Proteome of the cerebellum of 10-day-old control mice (1 to 377 of 3393)

Cerebellum was taken from 10-day-old mouse pups with one or two intact copies of Pex2, which served as controls for Pex2 knockout littermates without functional peroxisomes. The postnatal cerebellum is still growing, with many densely packed granule neurons and ongoing myelination.

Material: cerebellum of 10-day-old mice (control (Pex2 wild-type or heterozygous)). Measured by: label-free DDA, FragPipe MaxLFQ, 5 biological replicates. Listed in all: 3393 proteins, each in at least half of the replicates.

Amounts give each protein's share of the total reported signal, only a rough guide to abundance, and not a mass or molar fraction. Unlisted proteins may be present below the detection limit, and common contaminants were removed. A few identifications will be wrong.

Actin, cytoplasmic 1 (Actb): 57000 ppm; Histone H4 (H4c1): 47000 ppm; Tubulin alpha-1A chain (Tuba1a): 33000 ppm; Histone H3.2 (H3c2): 26000 ppm; Histone H2A type 1-B (H2ac4): 25000 ppm; Tubulin beta-2B chain (Tubb2b): 25000 ppm; Histone H2B type 1-M (H2bc14): 20000 ppm; Tubulin beta-4A chain (Tubb4a): 16000 ppm; Histone H1.3 (H1-3): 13000 ppm; Histone H2B type 1-F/J/L (H2bc7): 12000 ppm; Ubiquitin-ribosomal protein eS31 fusion protein (Rps27a): 12000 ppm; Creatine kinase B-type (Ckb): 9400 ppm; Glyceraldehyde-3-phosphate dehydrogenase (Gapdh): 9200 ppm.
Tubulin beta-5 chain (Tubb5): 9100 ppm; Elongation factor 1-alpha 1 (Eef1a1): 7400 ppm; Fatty acid-binding protein, brain (Fabp7): 7400 ppm; Heat shock protein HSP 90-beta (Hsp90ab1): 6600 ppm; Hemoglobin subunit beta-1 (Hbb-b1): 6400 ppm; Tubulin beta-2A chain (Tubb2a): 6200 ppm; Peptidyl-prolyl cis-trans isomerase A (Ppia): 6200 ppm; 14-3-3 protein epsilon (Ywhae): 6200 ppm; Histone H1.4 (H1-4): 5700 ppm; Heat shock cognate 71 kDa protein (Hspa8): 5600 ppm; Histone H1.2 (H1-2): 5400 ppm; Cofilin-1 (Cfl1): 5000 ppm; Dihydropyrimidinase-related protein 2 (Dpysl2): 4900 ppm.
Sodium/potassium-transporting ATPase subunit alpha-3 (Atp1a3): 4100 ppm; Albumin (Alb): 4100 ppm; High mobility group protein B1 (Hmgb1): 4100 ppm; 14-3-3 protein zeta/delta (Ywhaz): 4100 ppm; ATP synthase F(1) complex catalytic subunit beta, mitochondrial (Atp5f1b): 3900 ppm; Alpha-enolase (Eno1): 3800 ppm; ADP/ATP translocase 1 (Slc25a4): 3800 ppm; Myelin basic protein (Mbp): 3600 ppm; Heterogeneous nuclear ribonucleoproteins A2/B1 (Hnrnpa2b1): 3600 ppm; Histone H1.5 (H1-5): 3500 ppm; Histone H1.1 (H1-1): 3500 ppm; Histone H2A.Z (H2az1): 3400 ppm; Hemoglobin subunit alpha (Hba): 3200 ppm.
ATP synthase F(1) complex subunit alpha, mitochondrial (Atp5f1a): 3000 ppm; Neuromodulin (Gap43): 2900 ppm; Phosphatidylethanolamine-binding protein 1 (Pebp1): 2600 ppm; Brain acid soluble protein 1 (Basp1): 2600 ppm; Myristoylated alanine-rich C-kinase substrate (Marcks): 2600 ppm; Calmodulin-1 (Calm1): 2600 ppm; Heterogeneous nuclear ribonucleoprotein D0 (Hnrnpd): 2500 ppm; Malate dehydrogenase, cytoplasmic (Mdh1): 2500 ppm; Heterogeneous nuclear ribonucleoprotein K (Hnrnpk): 2400 ppm; Heterogeneous nuclear ribonucleoprotein U (Hnrnpu): 2400 ppm; Malate dehydrogenase, mitochondrial (Mdh2): 2300 ppm; Heterogeneous nuclear ribonucleoprotein A3 (Hnrnpa3): 2300 ppm; Ras-related protein Rab-14 (Rab14): 2300 ppm.
Excitatory amino acid transporter 1 (Slc1a3): 2100 ppm; Sodium/potassium-transporting ATPase subunit beta-1 (Atp1b1): 2100 ppm; Non-selective voltage-gated ion channel VDAC1 (Vdac1): 2100 ppm; Small ribosomal subunit protein RACK1 (Rack1): 2000 ppm; Tubulin beta-3 chain (Tubb3): 2000 ppm; Pyruvate kinase PKM (Pkm): 2000 ppm; Heterogeneous nuclear ribonucleoprotein A1 (Hnrnpa1): 2000 ppm; Peroxiredoxin-2 (Prdx2): 2000 ppm; Fructose-bisphosphate aldolase A (Aldoa): 2000 ppm; ADP-ribosylation factor 3 (Arf3): 1900 ppm; Nucleoside diphosphate kinase B (Nme2): 1900 ppm; Guanine nucleotide-binding protein G(I)/G(S)/G(T) subunit beta-1 (Gnb1): 1800 ppm; Heterogeneous nuclear ribonucleoprotein H (Hnrnph1): 1800 ppm.
Vimentin (Vim): 1700 ppm; Phosphoglycerate mutase 1 (Pgam1): 1700 ppm; Dihydropyrimidinase-related protein 1 (Crmp1): 1600 ppm; Heterogeneous nuclear ribonucleoprotein A/B (Hnrnpab): 1600 ppm; 14-3-3 protein gamma (Ywhag): 1600 ppm; Dihydropyrimidinase-related protein 3 (Dpysl3): 1600 ppm; Guanine nucleotide-binding protein G(o) subunit alpha (Gnao1): 1600 ppm; ADP/ATP translocase 2 (Slc25a5): 1600 ppm; Heterogeneous nuclear ribonucleoprotein L (Hnrnpl): 1500 ppm; Neurotrimin (Ntm): 1500 ppm; 14-3-3 protein theta (Ywhaq): 1500 ppm; Heat shock protein HSP 90-alpha (Hsp90aa1): 1500 ppm; Fatty acid-binding protein 5 (Fabp5): 1400 ppm.
L-lactate dehydrogenase B chain (Ldhb): 1400 ppm; Band 4.1-like protein 2 (Epb41l2): 1400 ppm; Rho GDP-dissociation inhibitor 1 (Arhgdia): 1400 ppm; Triosephosphate isomerase (Tpi1): 1400 ppm; Stathmin (Stmn1): 1400 ppm; Solute carrier family 25 member 3 (Slc25a3): 1300 ppm; Calreticulin (Calr): 1300 ppm; Thioredoxin (Txn): 1300 ppm; RNA-binding protein 3 (Rbm3): 1300 ppm; Histone H1.0 (H1-0): 1300 ppm; Phosphoglycerate kinase 1 (Pgk1): 1300 ppm; Microtubule-associated protein tau (Mapt): 1300 ppm; Tubulin alpha-4A chain (Tuba4a): 1300 ppm.
Ubiquitin carboxyl-terminal hydrolase isozyme L1 (Uchl1): 1200 ppm; Profilin-1 (Pfn1): 1200 ppm; Eukaryotic initiation factor 4A-I (Eif4a1): 1200 ppm; Large ribosomal subunit protein eL13 (Rpl13): 1200 ppm; Splicing factor, proline- and glutamine-rich (Sfpq): 1200 ppm; Parathymosin (Ptms): 1200 ppm; Citrate synthase, mitochondrial (Cs): 1200 ppm; Myelin proteolipid protein (Plp1): 1200 ppm; Small ribosomal subunit protein eS25 (Rps25): 1200 ppm; High mobility group protein B2 (Hmgb2): 1200 ppm; Peptidyl-prolyl cis-trans isomerase B (Ppib): 1200 ppm; Non-POU domain-containing octamer-binding protein (Nono): 1200 ppm; 14-3-3 protein eta (Ywhah): 1100 ppm.
Rab GDP dissociation inhibitor beta (Gdi2): 1100 ppm; Neural cell adhesion molecule 1 (Ncam1): 1100 ppm; Clathrin heavy chain 1 (Cltc): 1100 ppm; 14-3-3 protein beta/alpha (Ywhab): 1100 ppm; Nucleoside diphosphate kinase A (Nme1): 1100 ppm; Probable ATP-dependent RNA helicase DDX5 (Ddx5): 1100 ppm; Serine/arginine-rich splicing factor 1 (Srsf1): 1100 ppm; Ras-related protein Rab-1B (Rab1b): 1100 ppm; Elongation factor 2 (Eef2): 1100 ppm; Serine/arginine-rich splicing factor 3 (Srsf3): 1100 ppm; Neuronal membrane glycoprotein M6-a (Gpm6a): 1000 ppm; ATP synthase peripheral stalk subunit OSCP, mitochondrial (Atp5po): 1000 ppm; Lamin-B1 (Lmnb1): 1000 ppm.
Transketolase (Tkt): 1000 ppm; Heat shock 70 kDa protein 4 (Hspa4): 1000 ppm; Acidic leucine-rich nuclear phosphoprotein 32 family member A (Anp32a): 1000 ppm; Hemoglobin subunit beta-2 (Hbb-b2): 1000 ppm; Nucleolin (Ncl): 1000 ppm; Acyl-CoA-binding protein (Dbi): 1000 ppm; Spliceosome RNA helicase Ddx39b (Ddx39b): 1000 ppm; Endoplasmic reticulum chaperone BiP (Hspa5): 1000 ppm; Calcium/calmodulin-dependent protein kinase type II subunit beta (Camk2b): 1000 ppm; Endoplasmin (Hsp90b1): 980 ppm; Aspartate aminotransferase, mitochondrial (Got2): 980 ppm; Large ribosomal subunit protein uL5 (Rpl11): 970 ppm; Ubiquitin-like modifier-activating enzyme 1 (Uba1): 970 ppm.
Heterogeneous nuclear ribonucleoprotein A0 (Hnrnpa0): 970 ppm; L-lactate dehydrogenase A chain (Ldha): 960 ppm; Large ribosomal subunit protein uL23 (Rpl23a): 960 ppm; Transitional endoplasmic reticulum ATPase (Vcp): 960 ppm; Serine/threonine-protein phosphatase 2A 65 kDa regulatory subunit A alpha isoform (Ppp2r1a): 940 ppm; RNA-binding protein FUS (Fus): 920 ppm; 60 kDa heat shock protein, mitochondrial (Hspd1): 890 ppm; Non-selective voltage-gated ion channel VDAC3 (Vdac3): 880 ppm; GTP-binding nuclear protein Ran (Ran): 880 ppm; Heterogeneous nuclear ribonucleoproteins C1/C2 (Hnrnpc): 860 ppm; Small ribosomal subunit protein uS13 (Rps18): 860 ppm; Aconitate hydratase, mitochondrial (Aco2): 860 ppm; RNA-binding motif protein, X chromosome (Rbmx): 860 ppm.
Matrin-3 (Matr3): 830 ppm; Peroxiredoxin-1 (Prdx1): 830 ppm; Glial fibrillary acidic protein (Gfap): 830 ppm; Cytochrome c, somatic (Cycs): 830 ppm; Poly(rC)-binding protein 1 (Pcbp1): 830 ppm; Reticulon-1 (Rtn1): 830 ppm; Nucleophosmin (Npm1): 830 ppm; Non-selective voltage-gated ion channel VDAC2 (Vdac2): 800 ppm; Profilin-2 (Pfn2): 800 ppm; Synapsin-1 (Syn1): 790 ppm; Fructose-bisphosphate aldolase C (Aldoc): 790 ppm; Dihydropyrimidinase-related protein 5 (Dpysl5): 790 ppm; Cytochrome c oxidase subunit 2 (Mtco2): 790 ppm.
Sodium/potassium-transporting ATPase subunit alpha-2 (Atp1a2): 780 ppm; Small ribosomal subunit protein eS8 (Rps8): 780 ppm; Calnexin (Canx): 770 ppm; Rab-like protein 6 (Rabl6): 770 ppm; Elongation factor 1-alpha 2 (Eef1a2): 770 ppm; MARCKS-related protein (Marcksl1): 770 ppm; Cleavage and polyadenylation specificity factor subunit 7 (Cpsf7): 770 ppm; Ubiquitin-like FUBI-ribosomal protein eS30 fusion protein (Fau): 760 ppm; Small ribosomal subunit protein uS9 (Rps16): 760 ppm; Large ribosomal subunit protein eL18 (Rpl18): 750 ppm; Endophilin-A2 (Sh3gl1): 750 ppm; Sodium/potassium-transporting ATPase subunit alpha-1 (Atp1a1): 740 ppm; Large ribosomal subunit protein uL15 (Rpl27a): 740 ppm.
ATP synthase F(0) complex subunit g, mitochondrial (Atp5mg): 740 ppm; Large ribosomal subunit protein uL10 (Rplp0): 740 ppm; Adenylyltransferase and sulfurtransferase MOCS3 (Mocs3): 740 ppm; Small ribosomal subunit protein eS6 (Rps6): 730 ppm; Aquaporin-4 (Aqp4): 730 ppm; Acetyl-CoA acetyltransferase, mitochondrial (Acat1): 730 ppm; Serine/arginine-rich splicing factor 2 (Srsf2): 730 ppm; Large ribosomal subunit protein eL21 (Rpl21): 730 ppm; Rab GDP dissociation inhibitor alpha (Gdi1): 720 ppm; 2',3'-cyclic-nucleotide 3'-phosphodiesterase (Cnp): 720 ppm; Small ribosomal subunit protein uS3 (Rps3): 720 ppm; Core histone macro-H2A.1 (Macroh2a1): 720 ppm; Alpha-synuclein (Snca): 720 ppm.
Superoxide dismutase [Cu-Zn] (Sod1): 720 ppm; Transcription intermediary factor 1-beta (Trim28): 710 ppm; KH domain-containing, RNA-binding, signal transduction-associated protein 1 (Khdrbs1): 710 ppm; Large ribosomal subunit protein uL4 (Rpl4): 710 ppm; ATP synthase F(0) complex subunit f, mitochondrial (Atp5mf): 700 ppm; Large ribosomal subunit protein eL19 (Rpl19): 700 ppm; Chromobox protein homolog 3 (Cbx3): 700 ppm; Syntaxin-binding protein 1 (Stxbp1): 700 ppm; Glucose-6-phosphate isomerase (Gpi): 700 ppm; Synaptophysin (Syp): 690 ppm; Succinyl-CoA:3-ketoacid coenzyme A transferase 1, mitochondrial (Oxct1): 690 ppm; Histone H2B type 3-B (H2bc26): 690 ppm; Large ribosomal subunit protein eL14 (Rpl14): 690 ppm.
Destrin (Dstn): 680 ppm; Small ribosomal subunit protein uS2 (Rpsa): 680 ppm; Ras-related protein Rab-2A (Rab2a): 680 ppm; Calmodulin regulator protein PCP4 (Pcp4): 670 ppm; Serotransferrin (Tf): 670 ppm; Large ribosomal subunit protein eL6 (Rpl6): 670 ppm; Microtubule-associated protein 1B (Map1b): 670 ppm; Protein SET (Set): 670 ppm; Syntaxin-1B (Stx1b): 660 ppm; Poly(rC)-binding protein 2 (Pcbp2): 660 ppm; Heterogeneous nuclear ribonucleoprotein M (Hnrnpm): 660 ppm; Gamma-enolase (Eno2): 660 ppm; Protein disulfide-isomerase A3 (Pdia3): 650 ppm.
Ras-related protein Rab-3A (Rab3a): 650 ppm; T-complex protein 1 subunit delta (Cct4): 640 ppm; Translationally-controlled tumor protein (Tpt1): 640 ppm; Calbindin (Calb1): 640 ppm; Transaldolase (Taldo1): 640 ppm; Cytosolic 10-formyltetrahydrofolate dehydrogenase (Aldh1l1): 630 ppm; Small ribosomal subunit protein uS4 (Rps9): 630 ppm; Drebrin (Dbn1): 620 ppm; Heterogeneous nuclear ribonucleoprotein Q (Syncrip): 620 ppm; T-complex protein 1 subunit gamma (Cct3): 620 ppm; Small ribosomal subunit protein eS4 (Rps4x): 620 ppm; AP-2 complex subunit mu (Ap2m1): 620 ppm; Dihydropyrimidinase-related protein 4 (Dpysl4): 610 ppm.
Small ribosomal subunit protein uS5 (Rps2): 610 ppm; Cytochrome b-c1 complex subunit 2, mitochondrial (Uqcrc2): 610 ppm; Small ribosomal subunit protein uS11 (Rps14): 610 ppm; Spectrin alpha chain, non-erythrocytic 1 (Sptan1): 610 ppm; Small ribosomal subunit protein eS27 (Rps27): 610 ppm; Large ribosomal subunit protein uL6 (Rpl9): 610 ppm; Large ribosomal subunit protein uL14 (Rpl23): 600 ppm; Small ribosomal subunit protein uS8 (Rps15a): 600 ppm; Carbonic anhydrase-related protein (Ca8): 600 ppm; ATP synthase F(1) complex subunit gamma, mitochondrial (Atp5f1c): 600 ppm; Exportin-2 (Cse1l): 600 ppm; Large ribosomal subunit protein uL1 (Rpl10a): 590 ppm; D-beta-hydroxybutyrate dehydrogenase, mitochondrial (Bdh1): 590 ppm.
Large ribosomal subunit protein uL30 (Rpl7): 590 ppm; Small ribosomal subunit protein uS10 (Rps20): 590 ppm; ATP-dependent RNA helicase A (Dhx9): 580 ppm; Serine/arginine-rich splicing factor 7 (Srsf7): 580 ppm; Large ribosomal subunit protein eL8 (Rpl7a): 580 ppm; Neurobeachin (Nbea): 580 ppm; High mobility group protein B3 (Hmgb3): 570 ppm; Peptidyl-prolyl cis-trans isomerase FKBP1A (Fkbp1a): 570 ppm; Y-box-binding protein 1 (Ybx1): 560 ppm; Protein NDRG2 (Ndrg2): 560 ppm; Large ribosomal subunit protein eL24 (Rpl24): 560 ppm; D-3-phosphoglycerate dehydrogenase (Phgdh): 550 ppm; Transgelin-3 (Tagln3): 550 ppm.
Actin-like protein 6A (Actl6a): 550 ppm; Ferritin light chain 1 (Ftl1): 550 ppm; Glutamate dehydrogenase 1, mitochondrial (Glud1): 550 ppm; TAR DNA-binding protein 43 (Tardbp): 550 ppm; Large ribosomal subunit protein uL29 (Rpl35): 550 ppm; Transmembrane protein 132A (Tmem132a): 550 ppm; Acidic leucine-rich nuclear phosphoprotein 32 family member B (Anp32b): 540 ppm; Large ribosomal subunit protein uL24 (Rpl26): 540 ppm; Sarcoplasmic/endoplasmic reticulum calcium ATPase 2 (Atp2a2): 540 ppm; Isocitrate dehydrogenase [NADP] cytoplasmic (Idh1): 540 ppm; Small ubiquitin-related modifier 2 (Sumo2): 540 ppm; Ras-related C3 botulinum toxin substrate 1 (Rac1): 540 ppm; Parkinson disease protein 7 homolog (Park7): 540 ppm.
V-type proton ATPase catalytic subunit A (Atp6v1a): 540 ppm; T-complex protein 1 subunit theta (Cct8): 530 ppm; 10 kDa heat shock protein, mitochondrial (Hspe1): 530 ppm; Septin-11 (Septin11): 530 ppm; T-complex protein 1 subunit zeta (Cct6a): 530 ppm; Serine/threonine-protein kinase DCLK1 (Dclk1): 530 ppm; Nascent polypeptide-associated complex subunit alpha, muscle-specific form (Naca): 520 ppm; Cytosolic acyl coenzyme A thioester hydrolase (Acot7): 520 ppm; F-actin-capping protein subunit alpha-2 (Capza2): 520 ppm; Small ribosomal subunit protein uS15 (Rps13): 520 ppm; Cytochrome c oxidase subunit 4 isoform 1, mitochondrial (Cox4i1): 520 ppm; Proteolipid protein 2 (Plp2): 520 ppm; Dynamin-1 (Dnm1): 520 ppm.
Small ribosomal subunit protein uS12 (Rps23): 510 ppm; PC4 and SFRS1-interacting protein (Psip1): 510 ppm; Large ribosomal subunit protein eL27 (Rpl27): 510 ppm; T-complex protein 1 subunit epsilon (Cct5): 510 ppm; Small ribosomal subunit protein eS1 (Rps3a): 500 ppm; Neurofilament medium polypeptide (Nefm): 500 ppm; Large ribosomal subunit protein uL11 (Rpl12): 500 ppm; Cullin-3 (Cul3): 500 ppm; Transcriptional regulator protein Pur-beta (Purb): 500 ppm; Stress-induced-phosphoprotein 1 (Stip1): 500 ppm; Alpha-centractin (Actr1a): 490 ppm; Large ribosomal subunit protein eL31 (Rpl31): 490 ppm; Small nuclear ribonucleoprotein Sm D3 (Snrpd3): 490 ppm.
Elongation factor 1-beta (Eef1b): 490 ppm; Far upstream element-binding protein 1 (Fubp1): 490 ppm; Eukaryotic translation initiation factor 5A-1 (Eif5a): 480 ppm; Serine/threonine-protein phosphatase 2A catalytic subunit beta isoform (Ppp2cb): 480 ppm; Tetratricopeptide repeat protein 5 (Ttc5): 480 ppm; Small ribosomal subunit protein eS19 (Rps19): 480 ppm; Histone-binding protein RBBP4 (Rbbp4): 480 ppm; Large ribosomal subunit protein P2 (Rplp2): 480 ppm; Small ribosomal subunit protein eS28 (Rps28): 480 ppm; Peroxiredoxin-5, mitochondrial (Prdx5): 480 ppm; Elongation factor 1-gamma (Eef1g): 480 ppm; Large ribosomal subunit protein uL3 (Rpl3): 480 ppm; Large ribosomal subunit protein uL2 (Rpl8): 470 ppm.
Septin-7 (Septin7): 470 ppm; Plasma membrane calcium-transporting ATPase 2 (Atp2b2): 470 ppm; Pyruvate dehydrogenase E1 component subunit alpha, somatic form, mitochondrial (Pdha1): 470 ppm; Protein disulfide-isomerase A6 (Pdia6): 470 ppm; Protein disulfide-isomerase (P4hb): 470 ppm; Large ribosomal subunit protein eL22 (Rpl22): 470 ppm; Ras-related protein Rab-7a (Rab7a): 460 ppm; Spectrin beta chain, non-erythrocytic 1 (Sptbn1): 460 ppm; Endophilin-A1 (Sh3gl2): 460 ppm; Microtubule-associated protein 1 light chain 3 alpha (Map1lc3a): 450 ppm; Alpha-internexin (Ina): 450 ppm; Hydroxyacyl-coenzyme A dehydrogenase, mitochondrial (Hadh): 450 ppm; Fatty acid-binding protein, heart (Fabp3): 450 ppm.
Aspartate aminotransferase, cytoplasmic (Got1): 450 ppm; Inositol 1,4,5-trisphosphate-gated calcium channel ITPR1 (Itpr1): 450 ppm; Small ribosomal subunit protein eS26 (Rps26): 450 ppm; Protein disulfide-isomerase A4 (Pdia4): 450 ppm; T-complex protein 1 subunit beta (Cct2): 450 ppm; Fatty acid synthase (Fasn): 440 ppm; Large ribosomal subunit protein uL18 (Rpl5): 440 ppm; Ubiquitin-conjugating enzyme E2 variant 2 (Ube2v2): 440 ppm; Beta-synuclein (Sncb): 440 ppm; Small ribosomal subunit protein eS10 (Rps10): 440 ppm; Myelin expression factor 2 (Myef2): 440 ppm; Cytoplasmic dynein 1 heavy chain 1 (Dync1h1): 430 ppm; Ras-related protein Rab-11B (Rab11b): 430 ppm.
Small ribosomal subunit protein eS24 (Rps24): 430 ppm; AP-2 complex subunit beta (Ap2b1): 430 ppm; Moesin (Msn): 430 ppm; Polyadenylate-binding protein 1 (Pabpc1): 430 ppm; Hepatoma-derived growth factor (Hdgf): 430 ppm; Sodium/potassium-transporting ATPase subunit beta-2 (Atp1b2): 430 ppm; Histone H3.3C (H3-5): 430 ppm; Histone H2A type 2-C (H2ac20): 430 ppm; Inorganic pyrophosphatase (Ppa1): 430 ppm; V-type proton ATPase subunit E 1 (Atp6v1e1): 430 ppm; Proteasome subunit alpha type-6 (Psma6): 430 ppm; Ubiquitin-conjugating enzyme E2 L3 (Ube2l3): 420 ppm; Proteasome subunit beta type-4 (Psmb4): 420 ppm.
Reticulon-4 (Rtn4): 420 ppm; Tubulin alpha-1B chain (Tuba1b): 420 ppm; RNA-binding protein EWS (Ewsr1): 420 ppm; Serine/arginine-rich splicing factor 5 (Srsf5): 420 ppm; ATP synthase peripheral stalk subunit d, mitochondrial (Atp5pd): 420 ppm; Myosin-10 (Myh10): 420 ppm; Amino acid transporter heavy chain SLC3A2 (Slc3a2): 420 ppm; Microtubule-associated protein RP/EB family member 1 (Mapre1): 420 ppm; Contactin-1 (Cntn1): 420 ppm; Transformer-2 protein homolog beta (Tra2b): 420 ppm; Isocitrate dehydrogenase [NAD] subunit alpha, mitochondrial (Idh3a): 420 ppm; Prohibitin-2 (Phb2): 420 ppm; T-complex protein 1 subunit eta (Cct7): 410 ppm.
Large ribosomal subunit protein uL22 (Rpl17): 410 ppm; Glutathione S-transferase P 1 (Gstp1): 410 ppm; Neuronal membrane glycoprotein M6-b (Gpm6b): 410 ppm; Acetyl-CoA acetyltransferase, cytosolic (Acat2): 410 ppm; Interleukin enhancer-binding factor 2 (Ilf2): 410 ppm; Neuronal migration protein doublecortin (Dcx): 410 ppm; Activated RNA polymerase II transcriptional coactivator p15 (Sub1): 410 ppm; V-type proton ATPase 16 kDa proteolipid subunit c (Atp6v0c): 410 ppm; Synaptosomal-associated protein 25 (Snap25): 410 ppm; Small nuclear ribonucleoprotein-associated protein B (Snrpb): 410 ppm; 4-aminobutyrate aminotransferase, mitochondrial (Abat): 410 ppm; V-type proton ATPase subunit B, brain isoform (Atp6v1b2): 400 ppm; ATP synthase peripheral stalk subunit b, mitochondrial (Atp5pb): 400 ppm.
Tropomyosin alpha-3 chain (Tpm3): 400 ppm; Large ribosomal subunit protein eL15 (Rpl15): 400 ppm; Proteasome subunit alpha type-7 (Psma7): 400 ppm; Neurofilament light polypeptide (Nefl): 400 ppm; 26S proteasome non-ATPase regulatory subunit 8 (Psmd8): 400 ppm; Crooked neck-like protein 1 (Crnkl1): 400 ppm; Latexin (Lxn): 400 ppm; Cell adhesion molecule 3 (Cadm3): 400 ppm; Eukaryotic translation initiation factor 3 subunit B (Eif3b): 400 ppm; Chloride intracellular channel protein 1 (Clic1): 400 ppm; Alcohol dehydrogenase class-3 (Adh5): 400 ppm; Thy-1 membrane glycoprotein (Thy1): 400 ppm; Ras-related protein Rab-6B (Rab6b): 390 ppm.

Histones, including several linker histone H1 variants, and heterogeneous nuclear ribonucleoproteins rank unusually high, in keeping with the dense, nucleus-rich granule cell layer of the developing cerebellum. Hemoglobin and albumin reflect blood in the tissue.